**Pseudomonas putida ABC transporter (PP_1737)**

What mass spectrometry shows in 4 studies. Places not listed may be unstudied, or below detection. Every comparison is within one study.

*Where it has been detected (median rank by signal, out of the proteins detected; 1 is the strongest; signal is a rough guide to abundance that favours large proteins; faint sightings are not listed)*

cultured cells  #1900 of 3700 (1 study)

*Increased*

Pseudomonas putida KT2440 strain HGL0640 cultured in M9 glucose medium; isoprenol vs no isoprenol: 2.7× (n=3)
Pseudomonas putida KT2440 cells in early exponential growth; 0.2 mM NaF vs no NaF in crcB deletion: 3.6× (n=3)

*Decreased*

Pseudomonas putida KT2440 CRISPRi strains engineered for isoprenol production; CRISPRi PP_0368+PP_0751+PP_0812+PP_0815 vs control strain: 2.1× (n=3)
Pseudomonas putida KT2440 CRISPRi strains engineered for isoprenol production; CRISPRi PP_0812+PP_0815+PP_4189 vs control strain: 2.2× (n=3)